## Small molecules in culture extracts of soil Pseudomonas frederiksbergensis isolates

Pseudomonas frederiksbergensis strains isolated from Wisconsin soil were grown in small liquid cultures. Methanol extracts obtained by solid-phase extraction were analysed by LC-MS/MS. Compounds were named by matching their fragment spectra to reference libraries. Because the runs come from different isolates rather than repeats of one culture, strain-to-strain variation is included.

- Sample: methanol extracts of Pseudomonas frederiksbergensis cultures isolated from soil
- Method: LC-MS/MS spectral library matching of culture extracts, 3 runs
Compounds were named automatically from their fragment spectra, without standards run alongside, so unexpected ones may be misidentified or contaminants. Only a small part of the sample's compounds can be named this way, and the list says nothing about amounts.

{"Compound": "Cyclo(Trp-Pro)", "Runs seen in": "3/3"}
{"Compound": "cyclo(Tyr-Pro)", "Runs seen in": "3/3"}
{"Compound": "Indole-3-acetaldehyde", "Runs seen in": "3/3"}
{"Compound": "Lumichrome", "Runs seen in": "3/3"}
{"Compound": "Phe-C8:0", "Runs seen in": "2/3"}

Both cyclo(Trp-Pro) and cyclo(Tyr-Pro) were matched in every run, along with indole-3-acetaldehyde, which lies on a tryptophan-dependent route to auxin. The N-octanoyl phenylalanine assignment rests on a library match.